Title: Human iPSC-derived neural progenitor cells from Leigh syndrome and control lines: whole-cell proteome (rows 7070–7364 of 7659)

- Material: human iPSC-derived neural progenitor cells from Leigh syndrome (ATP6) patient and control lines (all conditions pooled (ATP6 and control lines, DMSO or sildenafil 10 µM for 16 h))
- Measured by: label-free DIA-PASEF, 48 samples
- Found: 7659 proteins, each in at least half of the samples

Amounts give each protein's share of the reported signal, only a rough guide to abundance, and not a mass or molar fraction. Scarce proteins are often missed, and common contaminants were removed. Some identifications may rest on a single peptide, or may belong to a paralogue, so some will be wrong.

- Transcription factor E4F1 (E4F1) [Q66K89]  6.7 ppm
- TRAF2 and NCK-interacting protein kinase (TNIK) [Q9UKE5]  6.7 ppm, found in 43 of 48
- Probable E3 ubiquitin-protein ligase HECTD2 (HECTD2) [Q5U5R9]  6.7 ppm
- Protein FAM222B (FAM222B) [Q8WU58]  6.7 ppm, found in 45 of 48
- Methylcytosine dioxygenase TET2 (TET2) [Q6N021]  6.7 ppm, found in 47 of 48
- Next to BRCA1 gene 1 protein (NBR1) [Q14596]  6.7 ppm
- Solute carrier family 15 member 4 (SLC15A4) [Q8N697]  6.7 ppm, found in 41 of 48
- E3 ubiquitin-protein ligase RNF31 (RNF31) [Q96EP0]  6.7 ppm
- Uncharacterized protein KIAA1671 (KIAA1671) [Q9BY89]  6.7 ppm, found in 46 of 48
- Vitamin K epoxide reductase complex subunit 1 (VKORC1) [Q9BQB6]  6.7 ppm, found in 36 of 48
- Intermembrane lipid transfer protein VPS13D (VPS13D) [Q5THJ4]  6.7 ppm, found in 47 of 48
- C1GALT1-specific chaperone 1 (C1GALT1C1) [Q96EU7]  6.7 ppm
- Glutamate-rich protein 1 (ERICH1) [Q86X53]  6.7 ppm
- Proton-coupled amino acid transporter 1 (SLC36A1) [Q7Z2H8]  6.6 ppm
- Natural resistance-associated macrophage protein 2 (SLC11A2) [P49281]  6.6 ppm
- Ubiquitin carboxyl-terminal hydrolase 31 (USP31) [Q70CQ4]  6.6 ppm, found in 45 of 48
- EF-hand and coiled-coil domain-containing protein 1 (EFCC1) [Q9HA90]  6.6 ppm, found in 46 of 48
- Ras-related GTP-binding protein A (RRAGA) [Q7L523]  6.6 ppm, found in 41 of 48
- Zinc finger protein 141 (ZNF141) [Q15928]  6.6 ppm, found in 38 of 48
- Slit homolog 1 protein (SLIT1) [O75093]  6.6 ppm, found in 46 of 48
- Very long chain fatty acid elongase 5 (ELOVL5) [Q9NYP7]  6.6 ppm, found in 42 of 48
- D-aminoacyl-tRNA deacylase 2 (DTD2) [Q96FN9]  6.5 ppm, found in 44 of 48
- Zinc finger protein 107 (ZNF107) [Q9UII5]  6.5 ppm, found in 43 of 48
- Signal-induced proliferation-associated protein 1 (SIPA1) [Q96FS4]  6.5 ppm, found in 46 of 48
- Transcriptional repressor scratch 2 (SCRT2) [Q9NQ03]  6.5 ppm, found in 41 of 48
- Protein phosphatase 1 regulatory subunit 37 (PPP1R37) [O75864]  6.5 ppm, found in 44 of 48
- Nuclear protein AMMECR1 (AMMECR1) [Q9Y4X0]  6.5 ppm, found in 43 of 48
- Inactive tyrosine-protein kinase PEAK1 (PEAK1) [Q9H792]  6.5 ppm, found in 46 of 48
- G-protein coupled receptor-associated sorting protein 2 (GPRASP2) [Q96D09]  6.5 ppm, found in 46 of 48
- 6-pyruvoyl tetrahydrobiopterin synthase (PTS) [Q03393]  6.5 ppm, found in 46 of 48
- Regulating synaptic membrane exocytosis protein 1 (RIMS1) [Q86UR5]  6.5 ppm, found in 34 of 48
- Protein Hook homolog 2 (HOOK2) [Q96ED9]  6.5 ppm, found in 46 of 48
- Zinc finger protein 30 homolog (ZFP30) [Q9Y2G7]  6.5 ppm, found in 41 of 48
- Caspase recruitment domain-containing protein 8 (CARD8) [Q9Y2G2]  6.4 ppm, found in 45 of 48
- Carboxypeptidase A6 (CPA6) [Q8N4T0]  6.4 ppm, found in 32 of 48
- Transcription elongation factor A protein-like 1 (TCEAL1) [Q15170]  6.4 ppm
- Hedgehog-interacting protein (HHIP) [Q96QV1]  6.4 ppm, found in 34 of 48
- Zinc finger protein 417 (ZNF417) [Q8TAU3]  6.4 ppm, found in 44 of 48
- POC1 centriolar protein homolog A (POC1A) [Q8NBT0]  6.4 ppm
- Histone-lysine N-methyltransferase SETD1B (SETD1B) [Q9UPS6]  6.4 ppm, found in 47 of 48
- CCN family member 2 (CCN2) [P29279]  6.4 ppm, found in 43 of 48
- Protein O-mannosyl-transferase 2 (POMT2) [Q9UKY4]  6.4 ppm, found in 42 of 48
- Ecotropic viral integration site 5 protein homolog (EVI5) [O60447]  6.4 ppm, found in 44 of 48
- Dehydrogenase/reductase SDR family member 2, mitochondrial (DHRS2) [Q13268]  6.3 ppm, found in 38 of 48
- Kalirin (KALRN) [O60229]  6.3 ppm, found in 35 of 48
- Myb-related protein B (MYBL2) [P10244]  6.3 ppm, found in 37 of 48
- EEF1A lysine methyltransferase 1 (EEF1AKMT1) [Q8WVE0]  6.3 ppm, found in 44 of 48
- Serpin B8 (SERPINB8) [P50452]  6.3 ppm, found in 47 of 48
- Nephrocystin-3 (NPHP3) [Q7Z494]  6.3 ppm, found in 45 of 48
- Amine oxidase [flavin-containing] B (MAOB) [P27338]  6.3 ppm, found in 32 of 48
- G patch domain-containing protein 2-like (GPATCH2L) [Q9NWQ4]  6.3 ppm, found in 39 of 48
- Centlein (CNTLN) [Q9NXG0]  6.3 ppm, found in 45 of 48
- DnaJ homolog subfamily B member 9 (DNAJB9) [Q9UBS3]  6.3 ppm, found in 41 of 48
- WD repeat-containing protein 54 (WDR54) [Q9H977]  6.3 ppm, found in 47 of 48
- Coiled-coil domain-containing protein 57 (CCDC57) [Q2TAC2]  6.3 ppm, found in 41 of 48
- Transcriptional enhancer factor TEF-5 (TEAD3) [Q99594]  6.3 ppm, found in 40 of 48
- E3 ubiquitin-protein ligase TRIM8 (TRIM8) [Q9BZR9]  6.3 ppm
- S-adenosylmethionine decarboxylase proenzyme (AMD1) [P17707]  6.3 ppm, found in 41 of 48
- ATR-interacting protein (ATRIP) [Q8WXE1]  6.3 ppm, found in 45 of 48
- Transcription factor Jun (JUN) [P05412]  6.3 ppm, found in 38 of 48
- WAS/WASL-interacting protein family member 3 (WIPF3) [A6NGB9]  6.3 ppm
- Centriolin (CNTRL) [Q7Z7A1]  6.3 ppm, found in 46 of 48
- Latent-transforming growth factor beta-binding protein 4 (LTBP4) [Q8N2S1]  6.3 ppm
- Zinc finger translocation-associated protein (ZFTA) [C9JLR9]  6.2 ppm, found in 40 of 48
- Polyamine-transporting ATPase 13A2 (ATP13A2) [Q9NQ11]  6.2 ppm, found in 38 of 48
- KICSTOR complex protein kaptin (KPTN) [Q9Y664]  6.2 ppm
- Leucine-rich repeats and immunoglobulin-like domains protein 2 (LRIG2) [O94898]  6.2 ppm, found in 43 of 48
- Tubulin alpha-1C chain (TUBA1C) [Q9BQE3]  6.2 ppm, found in 24 of 48
- Synapsin-1 (SYN1) [P17600]  6.2 ppm, found in 40 of 48
- Heparan sulfate glucosamine 3-O-sulfotransferase 2 (HS3ST2) [Q9Y278]  6.2 ppm, found in 37 of 48
- Leucine-rich repeat-containing protein 1 (LRRC1) [Q9BTT6]  6.2 ppm, found in 38 of 48
- cGMP-inhibited 3',5'-cyclic phosphodiesterase 3B (PDE3B) [Q13370]  6.2 ppm, found in 41 of 48
- KICSTOR complex protein ITFG2 (ITFG2) [Q969R8]  6.2 ppm
- Fanconi anemia group G protein (FANCG) [O15287]  6.2 ppm, found in 44 of 48
- Alpha-N-acetylneuraminide alpha-2,8-sialyltransferase (ST8SIA1) [Q92185]  6.2 ppm, found in 42 of 48
- ATP-dependent RNA helicase DDX19A (DDX19A) [Q9NUU7]  6.2 ppm, found in 45 of 48
- Nuclear receptor subfamily 2 group C member 1 (NR2C1) [P13056]  6.2 ppm, found in 47 of 48
- N-acetylated-alpha-linked acidic dipeptidase 2 (NAALAD2) [Q9Y3Q0]  6.2 ppm, found in 43 of 48
- FGGY carbohydrate kinase domain-containing protein (FGGY) [Q96C11]  6.2 ppm, found in 31 of 48
- Pantothenate kinase 3 (PANK3) [Q9H999]  6.2 ppm, found in 39 of 48
- Structure-specific endonuclease subunit EME1 (EME1) [Q96AY2]  6.2 ppm, found in 39 of 48
- Proteinase-activated receptor 1 (F2R) [P25116]  6.2 ppm
- DNA annealing helicase and endonuclease ZRANB3 (ZRANB3) [Q5FWF4]  6.1 ppm, found in 47 of 48
- Acid-sensing ion channel 1 (ASIC1) [P78348]  6.1 ppm, found in 47 of 48
- DmX-like protein 1 (DMXL1) [Q9Y485]  6.1 ppm, found in 46 of 48
- Zinc finger matrin-type protein 4 (ZMAT4) [Q9H898]  6.1 ppm, found in 44 of 48
- C-type natriuretic peptide (NPPC) [P23582]  6.1 ppm, found in 40 of 48
- Nuclear receptor coactivator 4 (NCOA4) [Q13772]  6.1 ppm, found in 47 of 48
- Cdc42 effector protein 2 (CDC42EP2) [O14613]  6.1 ppm, found in 41 of 48
- E3 ubiquitin-protein ligase SMURF2 (SMURF2) [Q9HAU4]  6.1 ppm
- Zinc finger protein 718 (ZNF718) [Q3SXZ3]  6.1 ppm, found in 29 of 48
- Guanine nucleotide exchange factor C9orf72 (C9orf72) [Q96LT7]  6.1 ppm
- Testican-1 (SPOCK1) [Q08629]  6.1 ppm, found in 36 of 48
- Eukaryotic translation initiation factor 4E type 3 (EIF4E3) [Q8N5X7]  6.1 ppm, found in 39 of 48
- RCC1 and BTB domain-containing protein 2 (RCBTB2) [O95199]  6 ppm, found in 46 of 48
- Chromobox protein homolog 6 (CBX6) [O95503]  6 ppm, found in 45 of 48
- Gamma-tubulin complex component 5 (TUBGCP5) [Q96RT8]  6 ppm, found in 32 of 48
- NCK-interacting protein with SH3 domain (NCKIPSD) [Q9NZQ3]  6 ppm, found in 34 of 48
- Zinc finger protein 511 (ZNF511) [Q8NB15]  6 ppm, found in 39 of 48
- Retinoblastoma-like protein 1 (RBL1) [P28749]  6 ppm
- 5-formyltetrahydrofolate cyclo-ligase (MTHFS) [P49914]  6 ppm, found in 44 of 48
- CENPJ  6 ppm, found in 47 of 48
- RNA polymerase I-specific transcription initiation factor RRN3 (RRN3) [Q9NYV6]  6 ppm, found in 47 of 48
- Ubiquitin carboxyl-terminal hydrolase BAP1 (BAP1) [Q92560]  6 ppm
- 1-phosphatidylinositol 4,5-bisphosphate phosphodiesterase delta-3 (PLCD3) [Q8N3E9]  6 ppm, found in 35 of 48
- Selenide, water dikinase 2 (SEPHS2) [Q99611]  6 ppm
- Elongator complex protein 6 (ELP6) [Q0PNE2]  6 ppm, found in 33 of 48
- cAMP-dependent protein kinase catalytic subunit alpha (PRKACA) [P17612]  6 ppm, found in 46 of 48
- RPA-interacting protein (RPAIN) [Q86UA6]  5.9 ppm, found in 47 of 48
- Sorbin and SH3 domain-containing protein 1 (SORBS1) [Q9BX66]  5.9 ppm, found in 38 of 48
- Zinc finger protein 597 (ZNF597) [Q96LX8]  5.9 ppm, found in 46 of 48
- Beta-crystallin B1 (CRYBB1) [P53674]  5.9 ppm, found in 37 of 48
- 2-(3-amino-3-carboxypropyl)histidine synthase subunit 1 (DPH1) [Q9BZG8]  5.9 ppm, found in 35 of 48
- Protein YAE1 homolog (YAE1) [Q9NRH1]  5.9 ppm
- Receptor-interacting serine/threonine-protein kinase 2 (RIPK2) [O43353]  5.9 ppm
- E3 ubiquitin-protein ligase FANCL (FANCL) [Q9NW38]  5.9 ppm, found in 46 of 48
- Coiled-coil alpha-helical rod protein 1 (CCHCR1) [Q8TD31]  5.9 ppm, found in 42 of 48
- E3 ubiquitin-protein ligase HECW2 (HECW2) [Q9P2P5]  5.9 ppm, found in 37 of 48
- Myosin light chain kinase family member 4 (MYLK4) [Q86YV6]  5.9 ppm, found in 32 of 48
- Beta-taxilin (TXLNB) [Q8N3L3]  5.9 ppm, found in 28 of 48
- FK506-binding protein-like (FKBPL) [Q9UIM3]  5.9 ppm
- Integrator complex subunit 6-like (INTS6L) [Q5JSJ4]  5.9 ppm, found in 46 of 48
- Protein phosphatase 1 regulatory subunit 3F (PPP1R3F) [Q6ZSY5]  5.9 ppm, found in 41 of 48
- Zinc finger protein 16 (ZNF16) [P17020]  5.9 ppm, found in 40 of 48
- Mitochondrial ribosome-associated GTPase 2 (MTG2) [Q9H4K7]  5.8 ppm
- SH2B adapter protein 2 (SH2B2) [O14492]  5.8 ppm, found in 38 of 48
- Tripartite motif-containing protein 67 (TRIM67) [Q6ZTA4]  5.8 ppm, found in 43 of 48
- AP-3 complex subunit mu-2 (AP3M2) [P53677]  5.8 ppm, found in 43 of 48
- Zinc finger protein 131 (ZNF131) [P52739]  5.8 ppm
- TBC1 domain family member 10A (TBC1D10A) [Q9BXI6]  5.8 ppm, found in 40 of 48
- Thiamine-triphosphatase (THTPA) [Q9BU02]  5.8 ppm, found in 45 of 48
- Coiled-coil and C2 domain-containing protein 1A (CC2D1A) [Q6P1N0]  5.8 ppm, found in 47 of 48
- Zinc finger protein 217 (ZNF217) [O75362]  5.8 ppm
- Four and a half LIM domains protein 3 (FHL3) [Q13643]  5.8 ppm, found in 47 of 48
- Homeobox protein Hox-B3 (HOXB3) [P14651]  5.8 ppm, found in 44 of 48
- Probable phospholipid-transporting ATPase IIB (ATP9B) [O43861]  5.8 ppm
- WD and tetratricopeptide repeats protein 1 (WDTC1) [Q8N5D0]  5.8 ppm, found in 40 of 48
- Cell cycle regulator of non-homologous end joining (CYREN) [Q9BWK5]  5.7 ppm, found in 29 of 48
- Transcriptional-regulating factor 1 (TRERF1) [Q96PN7]  5.7 ppm, found in 32 of 48
- Zinc finger protein 484 (ZNF484) [Q5JVG2]  5.7 ppm, found in 33 of 48
- U11/U12 small nuclear ribonucleoprotein 25 kDa protein (SNRNP25) [Q9BV90]  5.7 ppm, found in 41 of 48
- MRN complex-interacting protein (MRNIP) [Q6NTE8]  5.7 ppm, found in 46 of 48
- Solute carrier family 26 member 6 (SLC26A6) [Q9BXS9]  5.7 ppm, found in 45 of 48
- Repressor of RNA polymerase III transcription MAF1 homolog (MAF1) [Q9H063]  5.7 ppm
- Microtubule nucleation factor SSNA1 (SSNA1) [O43805]  5.7 ppm
- Lysine-specific demethylase 4D (KDM4D) [Q6B0I6]  5.7 ppm, found in 38 of 48
- E3 ubiquitin-protein ligase HACE1 (HACE1) [Q8IYU2]  5.7 ppm
- Inversin (INVS) [Q9Y283]  5.7 ppm, found in 42 of 48
- YY1-associated protein 1 (YY1AP1) [Q9H869]  5.7 ppm, found in 25 of 48
- tRNA 2'-phosphotransferase 1 (TRPT1) [Q86TN4]  5.7 ppm, found in 40 of 48
- DnaJ homolog subfamily C member 25 (DNAJC25) [Q9H1X3]  5.7 ppm
- Ribitol-5-phosphate xylosyltransferase 1 (RXYLT1) [Q9Y2B1]  5.7 ppm, found in 35 of 48
- Polycystin-2 (PKD2) [Q13563]  5.6 ppm, found in 46 of 48
- Phosphoribosyltransferase domain-containing protein 1 (PRTFDC1) [Q9NRG1]  5.6 ppm, found in 45 of 48
- Centrosomal protein of 76 kDa (CEP76) [Q8TAP6]  5.6 ppm, found in 39 of 48
- Transmembrane and coiled-coil domain-containing protein 3 (TMCO3) [Q6UWJ1]  5.6 ppm, found in 44 of 48
- Oxysterol-binding protein-related protein 7 (OSBPL7) [Q9BZF2]  5.6 ppm, found in 45 of 48
- Sphingomyelin phosphodiesterase (SMPD1) [P17405]  5.6 ppm, found in 45 of 48
- Serine/threonine-protein kinase BRSK1 (BRSK1) [Q8TDC3]  5.6 ppm, found in 46 of 48
- Protein KIBRA (WWC1) [Q8IX03]  5.6 ppm, found in 43 of 48
- Epididymis-specific alpha-mannosidase (MAN2B2) [Q9Y2E5]  5.6 ppm, found in 36 of 48
- D-beta-hydroxybutyrate dehydrogenase, mitochondrial (BDH1) [Q02338]  5.6 ppm, found in 35 of 48
- DNA helicase B (HELB) [Q8NG08]  5.6 ppm, found in 45 of 48
- Zinc finger protein 329 (ZNF329) [Q86UD4]  5.5 ppm, found in 45 of 48
- Beta-1,4-galactosyltransferase 4 (B4GALT4) [O60513]  5.5 ppm, found in 37 of 48
- NADP-dependent malic enzyme (ME1) [P48163]  5.5 ppm, found in 33 of 48
- BTB/POZ domain-containing protein 17 (BTBD17) [A6NE02]  5.5 ppm, found in 46 of 48
- RelA-associated inhibitor (PPP1R13L) [Q8WUF5]  5.5 ppm, found in 42 of 48
- 5-phosphohydroxy-L-lysine phospho-lyase (PHYKPL) [Q8IUZ5]  5.5 ppm, found in 35 of 48
- Histone deacetylase 7 (HDAC7) [Q8WUI4]  5.5 ppm, found in 41 of 48
- Protein ITPRID2 (ITPRID2) [P28290]  5.5 ppm, found in 40 of 48
- Inositol hexakisphosphate and diphosphoinositol-pentakisphosphate kinase 1 (PPIP5K1) [Q6PFW1]  5.5 ppm, found in 35 of 48
- Autotaxin (ENPP2) [Q13822]  5.5 ppm, found in 46 of 48
- cGMP-dependent protein kinase 1 (PRKG1) [Q13976]  5.5 ppm, found in 33 of 48
- Intersectin-2 (ITSN2) [Q9NZM3]  5.5 ppm, found in 42 of 48
- Sesquipedalian-1 (PHETA1) [Q8N4B1]  5.5 ppm, found in 40 of 48
- Potassium voltage-gated channel subfamily A member 6 (KCNA6) [P17658]  5.5 ppm, found in 27 of 48
- G-protein coupled receptor family C group 5 member B (GPRC5B) [Q9NZH0]  5.5 ppm, found in 43 of 48
- Exophilin-5 (EXPH5) [Q8NEV8]  5.5 ppm, found in 40 of 48
- TSC22 domain family protein 2 (TSC22D2) [O75157]  5.5 ppm, found in 46 of 48
- Angiogenic factor with G patch and FHA domains 1 (AGGF1) [Q8N302]  5.4 ppm
- Metal transporter CNNM4 (CNNM4) [Q6P4Q7]  5.4 ppm
- Dedicator of cytokinesis protein 3 (DOCK3) [Q8IZD9]  5.4 ppm, found in 42 of 48
- PHD finger protein 1 (PHF1) [O43189]  5.4 ppm, found in 39 of 48
- Cyclin-D-binding Myb-like transcription factor 1 (DMTF1) [Q9Y222]  5.4 ppm, found in 40 of 48
- bMERB domain-containing protein 1 (BMERB1) [Q96MC5]  5.4 ppm, found in 26 of 48
- Kelch domain-containing protein 8A (KLHDC8A) [Q8IYD2]  5.4 ppm, found in 36 of 48
- Regulatory factor X-associated protein (RFXAP) [O00287]  5.4 ppm
- Transcription factor TFIIIB component B'' homolog (BDP1) [A6H8Y1]  5.4 ppm, found in 45 of 48
- U11/U12 small nuclear ribonucleoprotein 35 kDa protein (SNRNP35) [Q16560]  5.4 ppm, found in 46 of 48
- Centrosomal protein of 95 kDa (CEP95) [Q96GE4]  5.3 ppm
- Trafficking protein particle complex subunit 6A (TRAPPC6A) [O75865]  5.3 ppm, found in 28 of 48
- Unconventional myosin-XIX (MYO19) [Q96H55]  5.3 ppm, found in 46 of 48
- Protein PET117 homolog, mitochondrial (PET117) [Q6UWS5]  5.3 ppm, found in 39 of 48
- Mitochondrial import receptor subunit TOM6 homolog (TOMM6) [Q96B49]  5.3 ppm, found in 42 of 48
- DDB1- and CUL4-associated factor 10 (DCAF10) [Q5QP82]  5.3 ppm, found in 45 of 48
- 3-oxoacyl-[acyl-carrier-protein] synthase, mitochondrial (OXSM) [Q9NWU1]  5.3 ppm, found in 38 of 48
- DCN1-like protein 3 (DCUN1D3) [Q8IWE4]  5.3 ppm, found in 34 of 48
- Zinc finger and BTB domain-containing protein 43 (ZBTB43) [O43298]  5.3 ppm, found in 41 of 48
- Microfibrillar-associated protein 2 (MFAP2) [P55001]  5.3 ppm, found in 45 of 48
- AP-5 complex subunit zeta-1 (AP5Z1) [O43299]  5.3 ppm
- Lambda-crystallin homolog (CRYL1) [Q9Y2S2]  5.3 ppm, found in 28 of 48
- Kelch-like protein 20 (KLHL20) [Q9Y2M5]  5.3 ppm, found in 42 of 48
- Tubby protein homolog (TUB) [P50607]  5.3 ppm, found in 35 of 48
- ATP-binding cassette sub-family D member 1 (ABCD1) [P33897]  5.3 ppm, found in 40 of 48
- Ceramide glucosyltransferase (UGCG) [Q16739]  5.3 ppm, found in 42 of 48
- Zinc finger protein 7 (ZNF7) [P17097]  5.2 ppm, found in 42 of 48
- Zinc finger protein 407 (ZNF407) [Q9C0G0]  5.2 ppm, found in 41 of 48
- Zinc finger protein 324A (ZNF324) [O75467]  5.2 ppm, found in 40 of 48
- Growth/differentiation factor 11 (GDF11) [O95390]  5.2 ppm, found in 30 of 48
- Zinc finger protein with KRAB and SCAN domains 2 (ZKSCAN2) [Q63HK3]  5.2 ppm
- Phosphatidate phosphatase LPIN2 (LPIN2) [Q92539]  5.2 ppm, found in 37 of 48
- Gamma-tubulin complex component 6 (TUBGCP6) [Q96RT7]  5.2 ppm, found in 42 of 48
- Ankyrin repeat domain-containing protein 45 (ANKRD45) [Q5TZF3]  5.2 ppm, found in 37 of 48
- E3 ubiquitin-protein ligase RLIM (RLIM) [Q9NVW2]  5.2 ppm
- Zinc finger protein 322 (ZNF322) [Q6U7Q0]  5.2 ppm, found in 42 of 48
- Zinc finger protein 595 (ZNF595) [Q8IYB9]  5.2 ppm, found in 39 of 48
- F-box/WD repeat-containing protein 11 (FBXW11) [Q9UKB1]  5.2 ppm, found in 34 of 48
- Roundabout homolog 2 (ROBO2) [Q9HCK4]  5.2 ppm, found in 37 of 48
- cAMP-responsive element modulator (CREM) [Q03060]  5.2 ppm, found in 26 of 48
- E3 ISG15--protein ligase HERC5 (HERC5) [Q9UII4]  5.2 ppm, found in 26 of 48
- Serine/threonine-protein kinase SBK1 (SBK1) [Q52WX2]  5.1 ppm, found in 35 of 48
- Formylglycine-generating enzyme (SUMF1) [Q8NBK3]  5.1 ppm, found in 45 of 48
- Selenocysteine insertion sequence-binding protein 2-like (SECISBP2L) [Q93073]  5.1 ppm, found in 46 of 48
- cAMP-dependent protein kinase type I-beta regulatory subunit (PRKAR1B) [P31321]  5.1 ppm, found in 41 of 48
- Zinc finger protein 703 (ZNF703) [Q9H7S9]  5.1 ppm, found in 28 of 48
- Aprataxin and PNK-like factor (APLF) [Q8IW19]  5.1 ppm
- E3 ubiquitin-protein ligase Mdm2 (MDM2) [Q00987]  5.1 ppm, found in 35 of 48
- Dipeptidyl peptidase 8 (DPP8) [Q6V1X1]  5.1 ppm, found in 41 of 48
- Protocadherin beta-5 (PCDHB5) [Q9Y5E4]  5.1 ppm, found in 28 of 48
- Cytochrome b-c1 complex subunit 10 (UQCR11) [O14957]  5.1 ppm, found in 34 of 48
- Rhotekin-2 (RTKN2) [Q8IZC4]  5.1 ppm, found in 47 of 48
- Protein smoothened (SMO) [Q99835]  5.1 ppm, found in 40 of 48
- Protein Niban 1 (NIBAN1) [Q9BZQ8]  5.1 ppm, found in 47 of 48
- Paladin (PALD1) [Q9ULE6]  5.1 ppm, found in 42 of 48
- Armadillo repeat-containing X-linked protein 5 (ARMCX5) [Q6P1M9]  5.1 ppm, found in 38 of 48
- H(+)/Cl(-) exchange transporter 7 (CLCN7) [P51798]  5.1 ppm, found in 46 of 48
- Roundabout homolog 3 (ROBO3) [Q96MS0]  5.1 ppm, found in 32 of 48
- Embryonal Fyn-associated substrate (EFS) [O43281]  5.1 ppm, found in 44 of 48
- Vesicle transport protein SFT2B (SFT2D2) [O95562]  5.1 ppm, found in 38 of 48
- Copper-transporting ATPase 2 (ATP7B) [P35670]  5.1 ppm
- Cyclin-Y (CCNY) [Q8ND76]  5.1 ppm, found in 47 of 48
- Vitamin K-dependent protein S (PROS1) [P07225]  5 ppm
- Disks large-associated protein 1 (DLGAP1) [O14490]  5 ppm, found in 46 of 48
- Heat shock protein beta-2 (HSPB2) [Q16082]  5 ppm, found in 38 of 48
- Sterol regulatory element-binding protein cleavage-activating protein (SCAP) [Q12770]  5 ppm, found in 41 of 48
- [Pyruvate dehydrogenase (acetyl-transferring)] kinase isozyme 2, mitochondrial (PDK2) [Q15119]  5 ppm, found in 42 of 48
- Alpha-mannosidase 2x (MAN2A2) [P49641]  5 ppm, found in 40 of 48
- Glycerol-3-phosphate dehydrogenase, mitochondrial (GPD2) [P43304]  5 ppm, found in 27 of 48
- Insulinoma-associated protein 1 (INSM1) [Q01101]  5 ppm, found in 45 of 48
- Bromodomain and WD repeat-containing protein 3 (BRWD3) [Q6RI45]  5 ppm, found in 41 of 48
- Osteoclast-stimulating factor 1 (OSTF1) [Q92882]  4.9 ppm, found in 34 of 48
- Diacylglycerol kinase epsilon (DGKE) [P52429]  4.9 ppm, found in 45 of 48
- Inositol 1,4,5-trisphosphate-gated calcium channel ITPR2 (ITPR2) [Q14571]  4.9 ppm
- Frizzled-1 (FZD1) [Q9UP38]  4.9 ppm, found in 43 of 48
- Sal-like protein 3 (SALL3) [Q9BXA9]  4.9 ppm, found in 30 of 48
- Chondroitin sulfate synthase 1 (CHSY1) [Q86X52]  4.9 ppm, found in 37 of 48
- Mediator of RNA polymerase II transcription subunit 13-like (MED13L) [Q71F56]  4.9 ppm, found in 41 of 48
- F-box only protein 42 (FBXO42) [Q6P3S6]  4.9 ppm, found in 29 of 48
- Zinc finger protein 652 (ZNF652) [Q9Y2D9]  4.9 ppm, found in 44 of 48
- Transcription factor SOX-1 (SOX1) [O00570]  4.9 ppm, found in 36 of 48
- Mitogen-activated protein kinase 6 (MAPK6) [Q16659]  4.9 ppm, found in 38 of 48
- Myotubularin-related protein 13 (SBF2) [Q86WG5]  4.9 ppm, found in 40 of 48
- Protein FAM171A1 (FAM171A1) [Q5VUB5]  4.9 ppm
- WD repeat, SAM and U-box domain-containing protein 1 (WDSUB1) [Q8N9V3]  4.9 ppm, found in 42 of 48
- Divergent protein kinase domain 1B (DIPK1B) [Q5VUD6]  4.9 ppm, found in 33 of 48
- Adrenocortical dysplasia protein homolog (ACD) [Q96AP0]  4.8 ppm, found in 34 of 48
- Protein rogdi homolog (ROGDI) [Q9GZN7]  4.8 ppm, found in 47 of 48
- Centromere protein W (CENPW) [Q5EE01]  4.8 ppm, found in 39 of 48
- Peptidyl-prolyl cis-trans isomerase A-like 4A (PPIAL4A) [Q9Y536]  4.8 ppm, found in 37 of 48
- VPS9 domain-containing protein 1 (VPS9D1) [Q9Y2B5]  4.8 ppm, found in 40 of 48
- AP-4 complex subunit epsilon-1 (AP4E1) [Q9UPM8]  4.8 ppm, found in 32 of 48
- E3 ubiquitin-protein ligase SH3RF1 (SH3RF1) [Q7Z6J0]  4.8 ppm, found in 45 of 48
- Acyl-coenzyme A diphosphatase NUDT19 (NUDT19) [A8MXV4]  4.8 ppm, found in 24 of 48
- Calsyntenin-1 (CLSTN1) [O94985]  4.8 ppm, found in 44 of 48
- Pro-cathepsin H (CTSH) [P09668]  4.7 ppm, found in 35 of 48
- C4orf48  4.7 ppm, found in 33 of 48
- Zinc transporter 6 (SLC30A6) [Q6NXT4]  4.7 ppm, found in 42 of 48
- Rab proteins geranylgeranyltransferase component A 1 (CHM) [P24386]  4.7 ppm, found in 41 of 48
- Sorting nexin-7 (SNX7) [Q9UNH6]  4.7 ppm, found in 36 of 48
- Transcription factor Sp9 (SP9) [P0CG40]  4.7 ppm, found in 43 of 48
- Multiple epidermal growth factor-like domains protein 9 (MEGF9) [Q9H1U4]  4.7 ppm
- Bombesin receptor-activated protein C6orf89 (C6orf89) [Q6UWU4]  4.7 ppm, found in 39 of 48
- UBX domain-containing protein 8 (UBXN8) [O00124]  4.7 ppm, found in 35 of 48
- Securin (PTTG1) [O95997]  4.7 ppm, found in 32 of 48
- Reticulon-4 receptor (RTN4R) [Q9BZR6]  4.6 ppm, found in 46 of 48
- Regulator of G-protein signaling 20 (RGS20) [O76081]  4.6 ppm, found in 31 of 48
- StAR-related lipid transfer protein 4 (STARD4) [Q96DR4]  4.6 ppm, found in 36 of 48
- Opioid growth factor receptor-like protein 1 (OGFRL1) [Q5TC84]  4.6 ppm, found in 37 of 48
- Centrosomal protein of 170 kDa protein B (CEP170B) [Q9Y4F5]  4.6 ppm, found in 38 of 48
- SS18-like protein 2 (SS18L2) [Q9UHA2]  4.6 ppm, found in 47 of 48
- DNA repair protein complementing XP-A cells (XPA) [P23025]  4.6 ppm, found in 45 of 48
- MPN domain-containing protein (MPND) [Q8N594]  4.6 ppm, found in 29 of 48
- Heparan sulfate glucosamine 3-O-sulfotransferase 3B1 (HS3ST3B1) [Q9Y662]  4.5 ppm, found in 34 of 48
- Poly(A) RNA polymerase GLD2 (TENT2) [Q6PIY7]  4.5 ppm, found in 46 of 48